Title: Saccharomyces cerevisiae DLT1 (Defect at low temperature protein 1) [Q04216]

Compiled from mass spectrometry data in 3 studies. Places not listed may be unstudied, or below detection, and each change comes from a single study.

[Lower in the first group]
37 °C vs 23 °C in wild type — mitochondria isolated from Saccharomyces cerevisiae YPH499 cells — 1.8x (n=4)

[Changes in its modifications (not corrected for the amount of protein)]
S242 phosphorylation (Q04216): nitrogen starvation vs exponential growth, wild type — Saccharomyces cerevisiae wild-type cells grown in synthetic dextrose complete medium — 4x lower (n=6)
S335 and/or S338 phosphorylation (Q04216): starvation vs exponential growth — Saccharomyces cerevisiae BY4741 cells — 8.8x lower (n=2)